Title: ELKS/RAB6-interacting/CAST family member 1 (ERC1), Gallus gallus

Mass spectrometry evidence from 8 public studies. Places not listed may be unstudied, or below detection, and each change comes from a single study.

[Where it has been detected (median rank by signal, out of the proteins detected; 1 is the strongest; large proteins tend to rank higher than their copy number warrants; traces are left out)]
embryonic fibroblasts [no. 510 of 2300 (1 study)]
brain [no. 1300 of 6300 (1 study)]
bursa of Fabricius (Gallus gallus with Reticuloendotheliosis virus) [no. 2400 of 5600 (1 study)]
liver [no. 3000 of 5300 (1 study)]
chondrogenic micromass culture [no. 3300 of 5900 (1 study)]
DT40 cells [no. 4000 of 6100 (1 study)]
midbrain [no. 4000 of 5800 (1 study)]

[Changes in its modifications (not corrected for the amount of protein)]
S21 phosphorylation (A0A3Q3A2G8): chicken embryos (blastoderm); 4 h incubation at 37.8 °C vs diapause: 1.8x lower (n=3)